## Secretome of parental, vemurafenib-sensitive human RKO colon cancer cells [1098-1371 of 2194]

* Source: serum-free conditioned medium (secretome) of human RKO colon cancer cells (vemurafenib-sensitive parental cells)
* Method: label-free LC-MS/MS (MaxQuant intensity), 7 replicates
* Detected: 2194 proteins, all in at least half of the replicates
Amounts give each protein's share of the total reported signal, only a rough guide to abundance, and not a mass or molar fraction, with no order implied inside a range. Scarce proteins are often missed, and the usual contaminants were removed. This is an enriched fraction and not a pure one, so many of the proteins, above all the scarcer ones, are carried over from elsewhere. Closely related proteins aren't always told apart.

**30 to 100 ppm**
Symbol	Protein id	Name	Annotated in
AARS1	P49588	Alanine--tRNA ligase, cytoplasmic	cytoplasm and nucleus
ABHD10	Q9NUJ1	Palmitoyl-protein thioesterase ABHD10, mitochondrial	mitochondrion
ABRACL	Q9P1F3	Costars family protein ABRACL	
ALDH16A1	Q8IZ83	Aldehyde dehydrogenase family 16 member A1	
ALDH7A1	P49419	Alpha-aminoadipic semialdehyde dehydrogenase	cytoplasm and cytosol
AMPD2	Q01433	AMP deaminase 2	
AP1G1	O43747	AP-1 complex subunit gamma-1	Golgi and cytoplasmic vesicle
AP1M1	Q9BXS5	AP-1 complex subunit mu-1	Golgi and cytoplasmic vesicle
AP2A1	O95782	AP-2 complex subunit alpha-1	cell membrane and membrane
APMAP	Q9HDC9	Adipocyte plasma membrane-associated protein	membrane
ARG1	P05089	Arginase-1	cytoplasm and cytoplasmic granule
ASPH	Q12797	Aspartyl/asparaginyl beta-hydroxylase	endoplasmic reticulum and sarcoplasmic reticulum membrane
ATP1B3	P54709	Sodium/potassium-transporting ATPase subunit beta-3	apical cell membrane and basolateral cell membrane
ATXN10	Q9UBB4	Ataxin-10	cytoplasm and perinuclear region
B3GALNT1	O75752	UDP-GalNAc:beta-1,3-N-acetylgalactosaminyltransferase 1	Golgi
B4GALT4	O60513	Beta-1,4-galactosyltransferase 4	Golgi and secreted
B4GALT6	Q9UBX8	Beta-1,4-galactosyltransferase 6	Golgi
BAG2	O95816	BAG family molecular chaperone regulator 2	
BOLA2	Q9H3K6	BolA-like protein 2	cytoplasm and nucleus
BTF3L4	Q96K17	Transcription factor BTF3 homolog 4	
BZW1	Q7L1Q6	eIF5-mimic protein 2	
C11orf54	Q9H0W9	Ester hydrolase C11orf54	nucleus and cytoplasm
CAD	P27708	Multifunctional protein CAD	cytoplasm and nucleus
CARM1	Q86X55	Histone-arginine methyltransferase CARM1	nucleus and cytoplasm
CD274	Q9NZQ7	Programmed cell death 1 ligand 1	cell membrane and early endosome membrane
CD2AP	Q9Y5K6	CD2-associated protein	cytoplasm and cytoskeleton
CD320	Q9NPF0	CD320 antigen	cell membrane
CD63	P08962	CD63 antigen	cell membrane and lysosome
CDC42	P60953	Cell division control protein 42 homolog	cell membrane and cytoplasm
CHCHD4	Q8N4Q1	Mitochondrial intermembrane space import and assembly protein 40	mitochondrion
CIAO1	O76071	Probable cytosolic iron-sulfur protein assembly protein CIAO1	cytoplasm
CIAPIN1	Q6FI81	Anamorsin	cytoplasm and nucleus
COPS7B	Q9H9Q2	COP9 signalosome complex subunit 7b	cytoplasm and nucleus
CSNK1A1/CSNK1A1L	P48729	Casein kinase I isoform alpha	cytoplasm and cytoskeleton
CSTF1	Q05048	Cleavage stimulation factor subunit 1	nucleus
CXCL16	Q9H2A7	C-X-C motif chemokine 16	cell membrane and secreted
CZIB	Q9NWV4	CXXC motif containing zinc binding protein	
DBNL	Q9UJU6	Drebrin-like protein	cytoplasm and cytoskeleton
DCBLD1	Q8N8Z6	Discoidin, CUB and LCCL domain-containing protein 1	membrane
DCUN1D1	Q96GG9	DCN1-like protein 1	nucleus and cytoplasm
DDX3X/DDX3Y	O00571	ATP-dependent RNA helicase DDX3X	cell membrane and nucleus
DEK	P35659	Protein DEK	nucleus
DENR	O43583	Density-regulated protein	cytoplasm
DKC1	O60832	H/ACA ribonucleoprotein complex subunit DKC1	nucleus and nucleolus
DLL1	O00548	Delta-like protein 1	apical cell membrane and cell junction
DNAJA1	P31689	DnaJ homolog subfamily A member 1	membrane and cytoplasm
DNM1L	O00429	Dynamin-1-like protein	cytoplasm and cytosol
DNM2	P50570	Dynamin-2	cytoplasm and cytoskeleton
DNMT1	P26358	DNA (cytosine-5)-methyltransferase 1	nucleus
DRG1	Q9Y295	Developmentally-regulated GTP-binding protein 1	nucleus and cytoplasm
DSTN	P60981	Destrin	
DTD1	Q8TEA8	D-aminoacyl-tRNA deacylase 1	nucleus and cytoplasm
ECHDC1	Q9NTX5	Ethylmalonyl-CoA decarboxylase	cytoplasm and cytosol
ECI1	P42126	Enoyl-CoA delta isomerase 1, mitochondrial	mitochondrion
EDF1	O60869	Endothelial differentiation-related factor 1	cytoplasm and nucleus
EFNA5	P52803	Ephrin-A5	cell membrane and membrane
ELOC	Q15369	Elongin-C	nucleus
EML4	Q9HC35	Echinoderm microtubule-associated protein-like 4	cytoplasm and cytoskeleton
ENOPH1	Q9UHY7	Enolase-phosphatase E1	cytoplasm and nucleus
ERAP2	Q6P179	Endoplasmic reticulum aminopeptidase 2	endoplasmic reticulum
EXOSC9	Q06265	Exosome complex component RRP45	cytoplasm and nucleus
FAS	P25445	Tumor necrosis factor receptor superfamily member 6	cell membrane and membrane raft
FGFR1	P11362	Fibroblast growth factor receptor 1	cell membrane and nucleus
FKBP1A	P62942	Peptidyl-prolyl cis-trans isomerase FKBP1A	cytoplasm and cytosol
FKBP5	Q13451	Peptidyl-prolyl cis-trans isomerase FKBP5	cytoplasm and nucleus
FLII	Q13045	Protein flightless-1 homolog	nucleus and cytoplasm
GABARAPL2	P60520	Gamma-aminobutyric acid receptor-associated protein-like 2	cytoplasmic vesicle and autophagosome
GALM	Q96C23	Galactose mutarotase	cytoplasm
GALNT1	Q10472	Polypeptide N-acetylgalactosaminyltransferase 1	Golgi and secreted
GAPVD1	Q14C86	GTPase-activating protein and VPS9 domain-containing protein 1	membrane and endosome
GAS6	Q14393	Growth arrest-specific protein 6	secreted
GCLM	P48507	Glutamate--cysteine ligase regulatory subunit	
GNAS	P63092	Guanine nucleotide-binding protein G(s) subunit alpha isoforms short	cell membrane
GRHPR	Q9UBQ7	Glyoxylate reductase/hydroxypyruvate reductase	
GRWD1	Q9BQ67	Glutamate-rich WD repeat-containing protein 1	nucleus and nucleolus
GXYLT1	Q4G148	Glucoside xylosyltransferase 1	membrane
H2BC26/H2BC21/H2BC3/…	Q8N257	Histone H2B type 3-B	nucleus and chromosome
HDAC1	Q13547	Histone deacetylase 1	nucleus
HDAC2	Q92769	Histone deacetylase 2	nucleus and cytoplasm
HEBP1	Q9NRV9	Heme-binding protein 1	cytoplasm
HMGA2	P52926	High mobility group protein HMGI-C	nucleus
HMGB3	O15347	High mobility group protein B3	nucleus and chromosome
HMGN5	P82970	High mobility group nucleosome-binding domain-containing protein 5	nucleus
HMOX1	P09601	Heme oxygenase 1	endoplasmic reticulum
HNRNPM	P52272	Heterogeneous nuclear ribonucleoprotein M	nucleus and nucleolus
HNRNPUL2	Q1KMD3	Heterogeneous nuclear ribonucleoprotein U-like protein 2	nucleus
HUWE1	Q7Z6Z7	E3 ubiquitin-protein ligase HUWE1	cytoplasm and nucleus
IDE	P14735	Insulin-degrading enzyme	cytoplasm and cytosol
IDI1	Q13907	Isopentenyl-diphosphate Delta-isomerase 1	peroxisome
IL27RA	Q6UWB1	Interleukin-27 receptor subunit alpha	membrane
IPO4	Q8TEX9	Importin-4	cytoplasm and nucleus
IPO7	O95373	Importin-7	cytoplasm and nucleus
ISOC1	Q96CN7	Isochorismatase domain-containing protein 1	
KCNAB2	Q13303	Voltage-gated potassium channel subunit beta-2	cytoplasm and membrane
KHDRBS1	Q07666	KH domain-containing, RNA-binding, signal transduction-associated protein 1	nucleus and cytoplasm
KHSRP	Q92945	Far upstream element-binding protein 2	nucleus and cytoplasm
KIF23	Q02241	Kinesin-like protein KIF23	nucleus and cytoplasm
KLC1	Q07866	Kinesin light chain 1	cell projection and growth cone
KRT19	P08727	Keratin, type I cytoskeletal 19	
LRP1	Q07954	Prolow-density lipoprotein receptor-related protein 1	cell membrane and membrane
LYPLAL1	Q5VWZ2	Lysophospholipase-like protein 1	cytoplasm and cytosol
MAN1A1	P33908	Mannosyl-oligosaccharide 1,2-alpha-mannosidase IA	Golgi
MCM3	P25205	DNA replication licensing factor MCM3	nucleus and chromosome
MESD	Q14696	LRP chaperone MESD	endoplasmic reticulum
MGAT4B	Q9UQ53	Alpha-1,3-mannosyl-glycoprotein 4-beta-N-acetylglucosaminyltransferase B	Golgi
MTREX	P42285	Exosome RNA helicase MTR4	nucleus and nucleoplasm
MYO5C	Q9NQX4	Unconventional myosin-Vc	
NDST1	P52848	Bifunctional heparan sulfate N-deacetylase/N-sulfotransferase 1	Golgi
NENF	Q9UMX5	Neudesin	secreted and extracellular space
NHLRC3	Q5JS37	NHL repeat-containing protein 3	secreted
NLN	Q9BYT8	Neurolysin, mitochondrial	mitochondrion and cytoplasm
NRBP1	Q9UHY1	Nuclear receptor-binding protein	cytoplasm and cell cortex
NRDC	O43847	Nardilysin	mitochondrion and cell projection
NRP2	O60462	Neuropilin-2	membrane and secreted
NSUN2	Q08J23	RNA cytosine C(5)-methyltransferase NSUN2	nucleus and nucleolus
NUDT3	O95989	Diphosphoinositol polyphosphate phosphohydrolase 1	cytoplasm and nucleus
NUDT9	Q9BW91	ADP-ribose pyrophosphatase, mitochondrial	mitochondrion
NUP37	Q8NFH4	Nucleoporin Nup37	chromosome and centromere
OAT	P04181	Ornithine aminotransferase, mitochondrial	mitochondrion
OSBP	P22059	Oxysterol-binding protein 1	cytoplasm and cytosol
OXR1	Q8N573	Oxidation resistance protein 1	mitochondrion
P3H1	Q32P28	Prolyl 3-hydroxylase 1	endoplasmic reticulum and secreted
PABPN1	Q86U42	Polyadenylate-binding protein 2	nucleus and cytoplasm
PAIP1	Q9H074	Polyadenylate-binding protein-interacting protein 1	cytoplasm
PAK1	Q13153	Serine/threonine-protein kinase PAK 1	cytoplasm and cell junction
PAPSS1	O43252	Bifunctional 3'-phosphoadenosine 5'-phosphosulfate synthase 1	
PBDC1	Q9BVG4	Protein PBDC1	
PCBP2	Q15366	Poly(rC)-binding protein 2	nucleus and cytoplasm
PCID2	Q5JVF3	PCI domain-containing protein 2	cytoplasm and nucleus
PCSK5	Q92824	Proprotein convertase subtilisin/kexin type 5	secreted and endomembrane system
PDE12	Q6L8Q7	2',5'-phosphodiesterase 12	mitochondrion
PDXP	Q96GD0	Chronophin	cytoplasm and cytosol
PFDN2	Q9UHV9	Prefoldin subunit 2	nucleus and cytoplasm
PITPNA	Q00169	Phosphatidylinositol transfer protein alpha isoform	cytoplasm and nucleus
PLD3	Q8IV08	5'-3' exonuclease PLD3	endoplasmic reticulum and lysosome
PLIN3	O60664	Perilipin-3	lipid droplet and endosome membrane
PLXND1	Q9Y4D7	Plexin-D1	cell membrane and cell projection
PPA2	Q9H2U2	Inorganic pyrophosphatase 2, mitochondrial	mitochondrion
PPIL3	Q9H2H8	Peptidyl-prolyl cis-trans isomerase-like 3	
PPM1F	P49593	Protein phosphatase 1F	
PPME1	Q9Y570	Protein phosphatase methylesterase 1	
PPP1CB	P62140	Serine/threonine-protein phosphatase PP1-beta catalytic subunit	cytoplasm and nucleus
PRKAR2A	P13861	cAMP-dependent protein kinase type II-alpha regulatory subunit	cytoplasm and cell membrane
PRPF8	Q6P2Q9	Pre-mRNA-processing-splicing factor 8	nucleus
PRPS1	P60891	Ribose-phosphate pyrophosphokinase 1	
PSG5	Q15238	Pregnancy-specific beta-1-glycoprotein 5	secreted
PSIP1	O75475	PC4 and SFRS1-interacting protein	nucleus
PSMB9	P28065	Proteasome subunit beta type-9	cytoplasm and nucleus
PSMD4	P55036	26S proteasome non-ATPase regulatory subunit 4	
PSMG1	O95456	Proteasome assembly chaperone 1	cytoplasm and endoplasmic reticulum
PSMG2	Q969U7	Proteasome assembly chaperone 2	nucleus
PTK2	Q05397	Focal adhesion kinase 1	cell junction and focal adhesion
PTPN11	Q06124	Tyrosine-protein phosphatase non-receptor type 11	cytoplasm and nucleus
PTPRG	P23470	Receptor-type tyrosine-protein phosphatase gamma	membrane
PTPRJ	Q12913	Receptor-type tyrosine-protein phosphatase eta	cell membrane and cell projection
PURB	Q96QR8	Transcriptional regulator protein Pur-beta	nucleus
PWP1	Q13610	Periodic tryptophan protein 1 homolog	nucleus and nucleolus
RAB14	P61106	Ras-related protein Rab-14	recycling endosome and early endosome membrane
RAB1A	P62820	Ras-related protein Rab-1A	Golgi and endoplasmic reticulum
RAB2A	P61019	Ras-related protein Rab-2A	endoplasmic reticulum and melanosome
RAB5C	P51148	Ras-related protein Rab-5C	cell membrane and early endosome membrane
RAB6A	P20340	Ras-related protein Rab-6A	Golgi and cytoplasmic vesicle
RABGGTA	Q92696	Geranylgeranyl transferase type-2 subunit alpha	
RAD23A	P54725	UV excision repair protein RAD23 homolog A	nucleus
RANBP3	Q9H6Z4	Ran-binding protein 3	cytoplasm and nucleus
RAP1GDS1	P52306	Rap1 GTPase-GDP dissociation stimulator 1	cytoplasm and cytosol
RAP2B	P61225	Ras-related protein Rap-2b	recycling endosome membrane
RIPK4	P57078	Receptor-interacting serine/threonine-protein kinase 4	cytoplasm and membrane
RNMT	O43148	mRNA cap guanine-N(7) methyltransferase	nucleus
ROBO1	Q9Y6N7	Roundabout homolog 1	cell membrane and cell projection
ROCK1	Q13464	Rho-associated protein kinase 1	cytoplasm and cytoskeleton
RP2	O75695	Protein XRP2	cell membrane and cell projection
RPL30	P62888	Large ribosomal subunit protein eL30	cytoplasm
RPL7A	P62424	Large ribosomal subunit protein eL8	cytoplasm
RPS11	P62280	Small ribosomal subunit protein uS17	cytoplasm and nucleus
RPS15A	P62244	Small ribosomal subunit protein uS8	cytoplasm and nucleus
RPS16	P62249	Small ribosomal subunit protein uS9	cytoplasm and nucleus
RPS25	P62851	Small ribosomal subunit protein eS25	cytoplasm
RPS4X	P62701	Small ribosomal subunit protein eS4, X isoform	cytoplasm and nucleus
RPS7	P62081	Small ribosomal subunit protein eS7	cytoplasm and cytoskeleton
RRBP1	Q9P2E9	Ribosome-binding protein 1	endoplasmic reticulum
RTN4R	Q9BZR6	Reticulon-4 receptor	cell membrane and membrane raft
SAE1	Q9UBE0	SUMO-activating enzyme subunit 1	nucleus
SCLY	Q96I15	Selenocysteine lyase	cytoplasm and cytosol
SCPEP1	Q9HB40	Retinoid-inducible serine carboxypeptidase	secreted
SCRIB	Q14160	Protein scribble homolog	cell membrane and cell junction
SCRN2	Q96FV2	Secernin-2	
SEC13	P55735	Protein SEC13 homolog	cytoplasmic vesicle and copii-coated vesicle membrane
SEC14L2	O76054	SEC14-like protein 2	cytoplasm and nucleus
SF3A3	Q12874	Splicing factor 3A subunit 3	nucleus
SF3B1	O75533	Splicing factor 3B subunit 1	nucleus
SF3B2	Q13435	Splicing factor 3B subunit 2	nucleus
SHMT1	P34896	Serine hydroxymethyltransferase, cytosolic	cytoplasm
SLIT1	O75093	Slit homolog 1 protein	secreted
SMC3	Q9UQE7	Structural maintenance of chromosomes protein 3	nucleus and chromosome
SNRPE	P62304	Small nuclear ribonucleoprotein E	cytoplasm and cytosol
SNRPN/SNRPB	P63162	Small nuclear ribonucleoprotein-associated protein N	nucleus
SRSF2	Q01130	Serine/arginine-rich splicing factor 2	nucleus and nucleoplasm
ST6GAL1	P15907	Beta-galactoside alpha-2,6-sialyltransferase 1	Golgi and secreted
TARDBP	Q13148	TAR DNA-binding protein 43	nucleus and cytoplasm
TATDN1	Q6P1N9	Deoxyribonuclease TATDN1	nucleus
THBS4	P35443	Thrombospondin-4	endoplasmic reticulum and sarcoplasmic reticulum
THOC1	Q96FV9	THO complex subunit 1	nucleus and nucleoplasm
TKFC	Q3LXA3	Triokinase/FMN cyclase	
TMSB10	P63313	Thymosin beta-10	cytoplasm and cytoskeleton
TOMM70	O94826	Mitochondrial import receptor subunit TOM70	mitochondrion
TOR1B	O14657	Torsin-1B	endoplasmic reticulum and nucleus
TPM2	P07951	Tropomyosin beta chain	cytoplasm and cytoskeleton
TRIM25	Q14258	E3 ubiquitin/ISG15 ligase TRIM25	cytoplasm and stress granule
TRIM72	Q6ZMU5	Tripartite motif-containing protein 72	cell membrane and sarcolemma
TUBA4A	P68366	Tubulin alpha-4A chain	cytoplasm and cytoskeleton
TWSG1	Q9GZX9	Twisted gastrulation protein homolog 1	secreted
TXLNA	P40222	Alpha-taxilin	
UBR4	Q5T4S7	E3 ubiquitin-protein ligase UBR4	cytoplasm and cytoskeleton
UFC1	Q9Y3C8	Ubiquitin-fold modifier-conjugating enzyme 1	
UGDH	O60701	UDP-glucose 6-dehydrogenase	
UPF1	Q92900	Regulator of nonsense transcripts 1	cytoplasm and p-body
USP39	Q53GS9	Ubiquitin carboxyl-terminal hydrolase 39	nucleus
VPS29	Q9UBQ0	Vacuolar protein sorting-associated protein 29	cytoplasm and membrane
VPS37B	Q9H9H4	Vacuolar protein sorting-associated protein 37B	late endosome membrane
VTA1	Q9NP79	Vacuolar protein sorting-associated protein VTA1 homolog	cytoplasm and endosome membrane
WDR48	Q8TAF3	WD repeat-containing protein 48	nucleus and cytoplasm
WDR77	Q9BQA1	Methylosome protein WDR77	nucleus and cytoplasm
XPOT	O43592	Exportin-T	nucleus and cytoplasm
XRN2	Q9H0D6	5'-3' exoribonuclease 2	nucleus and nucleolus
YES1	P07947	Tyrosine-protein kinase Yes	cell membrane and cytoplasm
YTHDF2	Q9Y5A9	YTH domain-containing family protein 2	cytoplasm and cytosol
ZFR	Q96KR1	Zinc finger RNA-binding protein	nucleus and cytoplasm
ZNF207	O43670	BUB3-interacting and GLEBS motif-containing protein ZNF207	nucleus and chromosome
ZNF777	Q9ULD5	Zinc finger protein 777	nucleus
ZPR1	O75312	Zinc finger protein ZPR1	nucleus and nucleolus

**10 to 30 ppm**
Symbol	Accession	Name	Annotated in
ADISSP	Q9GZN8	Adipose-secreted signaling protein	secreted
ALDH18A1	P54886	Delta-1-pyrroline-5-carboxylate synthase	mitochondrion
ARHGAP1	Q07960	Rho GTPase-activating protein 1	cytoplasm
ARIH2	O95376	E3 ubiquitin-protein ligase ARIH2	nucleus and cytoplasm
BPNT2	Q9NX62	Golgi-resident adenosine 3',5'-bisphosphate 3'-phosphatase	Golgi
CALB2	P22676	Calretinin	synapse and cell projection
DDR1	Q08345	Epithelial discoidin domain-containing receptor 1	cell membrane and secreted
ELOB	Q15370	Elongin-B	nucleus
FURIN	P09958	Furin	Golgi and cell membrane
GALK2	Q01415	N-acetylgalactosamine kinase	
GNAI3	P08754	Guanine nucleotide-binding protein G(i) subunit alpha-3	cytoplasm and cell membrane
GNPTG	Q9UJJ9	N-acetylglucosamine-1-phosphotransferase subunit gamma	secreted and Golgi
HACD3	Q9P035	Very-long-chain (3R)-3-hydroxyacyl-CoA dehydratase 3	endoplasmic reticulum
HNRNPH1	P31943	Heterogeneous nuclear ribonucleoprotein H	nucleus and nucleoplasm
IST1	P53990	IST1 homolog	cytoplasmic vesicle and cytoplasm
JAG2	Q9Y219	Protein jagged-2	membrane
KRT7	P08729	Keratin, type II cytoskeletal 7	cytoplasm
KYAT3	Q6YP21	Kynurenine--oxoglutarate transaminase 3	
LAMA1	P25391	Laminin subunit alpha-1	secreted and extracellular space
MAP1LC3B/MAP1LC3B2/MAP1LC3A	Q9GZQ8	Microtubule-associated protein 1 light chain 3 beta	cytoplasmic vesicle and autophagosome membrane
MCM7	P33993	DNA replication licensing factor MCM7	nucleus and chromosome
MRTO4	Q9UKD2	mRNA turnover protein 4 homolog	nucleus and nucleolus
MUC5B	Q9HC84	Mucin-5B	secreted
NCCRP1	Q6ZVX7	F-box only protein 50	cytoplasm
NME3	Q13232	Nucleoside diphosphate kinase 3	mitochondrion and cytoplasm
NOP56	O00567	Nucleolar protein 56	nucleus and nucleolus
NTN1	O95631	Netrin-1	secreted and cytoplasm
NUTF2	P61970	Nuclear transport factor 2	cytoplasm and cytosol
PMM2	O15305	Phosphomannomutase 2	cytoplasm
POLR2E	P19388	DNA-directed RNA polymerases I, II, and III subunit RPABC1	nucleus and nucleolus
RALA	P11233	Ras-related protein Ral-A	cell membrane and cleavage furrow
RPS18	P62269	Small ribosomal subunit protein uS13	cytoplasm
RRAS2	P62070	Ras-related protein R-Ras2	cell membrane and Golgi
RSF1	Q96T23	Remodeling and spacing factor 1	nucleus
SCARF1	Q14162	Scavenger receptor class F member 1	membrane
SLC7A5	Q01650	Large neutral amino acids transporter small subunit 1	apical cell membrane and cell membrane
SRSF3	P84103	Serine/arginine-rich splicing factor 3	nucleus and cytoplasm
STRN3	Q13033	Striatin-3	cytoplasm and membrane
SUPT5H	O00267	Transcription elongation factor SPT5	nucleus
TBCB	Q99426	Tubulin-folding cofactor B	cytoplasm and cytoskeleton
TPD52	P55327	Tumor protein D52	
TUFM	P49411	Elongation factor Tu, mitochondrial	mitochondrion
WDR43	Q15061	WD repeat-containing protein 43	nucleus and nucleolus